== Centriolar satellite proteins co-purifying with PCM1-GFP in chicken DT40 cells ==

Centriolar satellites are small cytoplasmic granules that cluster around the centrosome and are scaffolded by the large coiled-coil protein PCM1. In chicken DT40 B-lymphoma cells, endogenous PCM1 was tagged with GFP. After brief nocodazole and cytochalasin B treatment to loosen the cytoskeleton, satellites were enriched on a sucrose gradient and then pulled down with anti-GFP antibody. The anti-GFP pull-down is compared with a matched IgG isotype control pull-down from the same fractions.

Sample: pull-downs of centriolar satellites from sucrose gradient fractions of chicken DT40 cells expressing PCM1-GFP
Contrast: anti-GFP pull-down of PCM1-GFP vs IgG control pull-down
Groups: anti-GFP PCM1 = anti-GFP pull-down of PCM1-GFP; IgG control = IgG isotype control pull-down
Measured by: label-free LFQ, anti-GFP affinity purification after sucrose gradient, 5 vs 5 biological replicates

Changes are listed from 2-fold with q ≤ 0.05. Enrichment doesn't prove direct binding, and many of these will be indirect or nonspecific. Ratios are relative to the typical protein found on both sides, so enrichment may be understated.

Of 494 proteins compared, 145 were enriched.

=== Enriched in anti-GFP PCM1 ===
id	description	fold_change	replicates_agreeing
F1NPE2	Isoform of A0A1D5PD78, Uncharacterized protein	51000x	4/4
PCM1	Pericentriolar material 1 protein	42000x	4/4
HERC2	Uncharacterized protein	13000x	5/5
DYNC1H1	Uncharacterized protein	5800x	3/3
MIB1	Uncharacterized protein	5500x	5/5
WDR37	Uncharacterized protein	4700x	3/3
BICD2	Uncharacterized protein	4000x	3/3
E1C3K2	Uncharacterized protein	3800x	5/5
CEP131	Uncharacterized protein	3200x	4/4
AKAP9	Uncharacterized protein	2600x	5/5
CCDC77	Uncharacterized protein	2600x	3/3
CEP170	Isoform of A0A1D5PAG3, Uncharacterized protein	2200x	4/4
BBS4	Uncharacterized protein	1200x	2/2
FGFR1OP	Centrosomal protein 43	1200x	2/2
CDK5RAP2	Uncharacterized protein	930x	4/4
CLASP1	Uncharacterized protein	770x	4/4
CENPJ	Uncharacterized protein	760x	3/3
TTLL5	Isoform of A0A1L1RZ47, Uncharacterized protein	710x	2/2
E1BSR4	Uncharacterized protein	610x	3/3
SPICE1	Uncharacterized protein	600x	2/2
ACTR1A	Isoform of A0A1D5P0L6, Uncharacterized protein	590x	3/3
CCDC14	Uncharacterized protein	560x	2/2
A0A1D5P981	Uncharacterized protein	480x	2/2
TBC1D31	Uncharacterized protein	470x	3/3
DCTN2	Dynactin subunit 2	400x	3/3
KIAA1328	Uncharacterized protein	340x	4/4
PIBF1	Uncharacterized protein	330x	4/4
CEP63	Centrosomal protein of 63 kDa	320x	2/2
CENPE	Uncharacterized protein	310x	3/3
USP9X	Uncharacterized protein	220x	2/2
IFT74	Uncharacterized protein	180x	3/3
OFD1	Uncharacterized protein	160x	2/2
F1N9M1	Uncharacterized protein	160x	2/2
PCNT	Uncharacterized protein	160x	4/4
CLASP2	Isoform of A0A1D5P1B0, Uncharacterized protein	140x	3/3
TPX2	Uncharacterized protein	120x	2/2
DYNC1I2	Isoform of A0A1D5PGM1, Uncharacterized protein	110x	2/2
MYCBP2	Isoform of A0A1D5P7R9, Uncharacterized protein	110x	3/3
CEP162	Uncharacterized protein	99x	3/3
DZIP1	Uncharacterized protein	92x	2/2
CNTRL	Uncharacterized protein	87x	3/3
CEP128	Uncharacterized protein	77x	3/3
SLMAP	Uncharacterized protein	73x	2/2
ODF2	Outer dense fiber protein 2	70x	3/3
CEP250	Uncharacterized protein	64x	4/4
HADHA	Isoform of F1NI29, Uncharacterized protein	63x	5/5
KTN1	Kinectin	62x	3/3
DNAJC13	Isoform of A0A1D5PM56, Uncharacterized protein	52x	3/3
PRC1	Uncharacterized protein	50x	2/2
CALM	Calmodulin	47x	2/2
ATP5C1	Isoform of H9KZF8, ATP synthase subunit gamma	45x	3/3
KIF23	Kinesin-like protein	43x	2/2
CCDC61	Centrosomal protein CCDC61	32x	2/2
TUBGCP3	Gamma-tubulin complex component	30x	4/4
F1P360	Uncharacterized protein	27x	2/2
EDC4	Isoform of A0A1D5P1Q3, Uncharacterized protein	24x	3/3
DYNLRB1	Isoform of A0A1D5PNS8, Uncharacterized protein	23x	2/2
NEK2	Isoform of A0A1L1RXK7, Uncharacterized protein	23x	4/4
Gga.6352	Trifunctional enzyme subunit beta, mitochondrial	22x	4/4
ATP5D	ATP synthase F(1) complex subunit delta, mitochondrial	21x	2/2
IMMT	MICOS complex subunit MIC60	19x	3/3
A0A1D5PBR9	Uncharacterized protein	19x	2/2
RAE1	Uncharacterized protein	18x	3/3
PFKP	Isoform of A0A1D5NYM1, ATP-dependent 6-phosphofructokinase	17x	3/3
CEP135	Uncharacterized protein	16x	3/3
YWHAH	Uncharacterized protein	11x	2/2
YWHAE	14-3-3 protein epsilon	11x	4/4
PSMB1	Isoform of Q6JLB2, Uncharacterized protein	10x	2/2
BCAP31	Uncharacterized protein	9.3x	3/3
CHCHD3	Isoform of A0A1D5NTW0, MICOS complex subunit	8.7x	2/2
YME1L1	Isoform of A0A1D5P7R8, Uncharacterized protein	8.3x	4/4
RPS27A/UBB	Ubiquitin-ribosomal protein eS31 fusion protein	8.1x	5/5
CSNK1E	Casein kinase I isoform epsilon	7.4x	2/2
PGAM5	Uncharacterized protein	7.1x	4/4
SPRYD3	Uncharacterized protein	6.8x	3/3
SKP1	S-phase kinase-associated protein 1	6.7x	3/3
UBAP2L	Isoform of A0A1D5PVZ8, Uncharacterized protein	6.5x	5/5
YWHAQ	14-3-3 protein theta	6.4x	2/2
DNAJB6	DnaJ homolog subfamily B member 6	5.9x	3/3
P09244	Tubulin beta-7 chain	5.5x	5/5
TUBGCP2	Gamma-tubulin complex component	5.3x	3/3
F1NNE0	Isoform of A0A1D5PG45, Uncharacterized protein	4.4x	5/5
PSMD12	Uncharacterized protein	4.4x	4/4
YWHAG	14-3-3 protein gamma	4.1x	3/3
NCL	Nucleolin	3.6x	3/3
TUBB6	Tubulin beta-5 chain	3.6x	5/5
P09652	Tubulin beta-4 chain	3.5x	3/3

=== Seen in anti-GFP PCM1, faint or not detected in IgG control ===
id	name	replicates_detected
CEP95	Uncharacterized protein	5/5
POC1A	Uncharacterized protein	5/5
CEP120	Uncharacterized protein	5/5
PRKAR2A	Uncharacterized protein	5/5
A0A1D5PNH5	Isoform of A0A1D5P981, Uncharacterized protein	5/5
PPP2R3C	Uncharacterized protein	5/5
HAUS8	Isoform of E1BQW3, Uncharacterized protein	5/5
KLHL7	Kelch-like protein 7	5/5
CEP290	Uncharacterized protein	5/5
CCDC66	Uncharacterized protein	5/5
PRKACB	Uncharacterized protein	5/5
CCDC18	Uncharacterized protein	5/5
CEP97	Uncharacterized protein	5/5
HMMR	Uncharacterized protein	5/5
HAUS2	Uncharacterized protein	5/5
CEP78	Uncharacterized protein	5/5
C14ORF80	Uncharacterized protein	5/5
NUF2	Kinetochore protein Nuf2	5/5
KIF2C	Kinesin-like protein	5/5
BBS9	Uncharacterized protein	5/5
PAFAH1B1	Lissencephaly-1 homolog	4/5
PPFIBP1	Isoform of E1C1C3, Uncharacterized protein	5/5
ZBTB21	Uncharacterized protein	5/5
BBS7	Uncharacterized protein	5/5
YEATS2	Isoform of A0A1D5NX41, Uncharacterized protein	4/5
A0A1D5PEQ2	Uncharacterized protein	5/5
E1C400	Uncharacterized protein	5/5
A0A1D5PBD1	Uncharacterized protein	5/5
DCTN4	Uncharacterized protein	4/5
HOOK3	Uncharacterized protein	5/5
ASPM	Uncharacterized protein	4/5
SETDB1	Histone-lysine N-methyltransferase	4/5
GCC1	Uncharacterized protein	5/5
STRN3	Uncharacterized protein	5/5
POC1B	Uncharacterized protein	5/5
ACTR10	Uncharacterized protein	4/5
TRIM41	RING-type E3 ubiquitin transferase	5/5
CAPZA1	F-actin-capping protein subunit alpha-1	5/5
CETN2	Uncharacterized protein	5/5
A0A1L1RM61	Uncharacterized protein	5/5
SDCCAG8	Uncharacterized protein	5/5
TTC8	Isoform of E1C4G5, Uncharacterized protein	5/5
R4GLV4	Uncharacterized protein	5/5
CEP70	Uncharacterized protein	5/5
DEPDC1	Uncharacterized protein	5/5
CEP112	Uncharacterized protein	4/5
C12H3ORF14	Uncharacterized protein	5/5
CCDC177	Uncharacterized protein	5/5
E1C5B2	Uncharacterized protein	4/5
PSMD1	26S proteasome non-ATPase regulatory subunit 1	4/5
PPP2R3B	Uncharacterized protein	4/5
WDR47	Uncharacterized protein	5/5
A0A1D5P698	Uncharacterized protein	4/5
CEP41	Centrosomal protein of 41 kDa	5/5
BTBD1	Uncharacterized protein	5/5
A0A1D5P8J4	Uncharacterized protein	4/5
CAPZB	F-actin-capping protein subunit beta isoforms 1 and 2	5/5
TRAFD1	Uncharacterized protein	4/5

Alongside PCM1, the strongest enrichments include established satellite components such as HERC2, MIB1, BBS4, CEP131, CCDC14 and CEP290. Many centrosomal proteins (CDK5RAP2, CEP170, CENPJ, CEP63, AKAP9) also co-purify. The dynein motor (DYNC1H1), dynactin subunits (DCTN2, ACTR1A) and the adaptor BICD2 are consistent with satellites moving along microtubules toward the centrosome.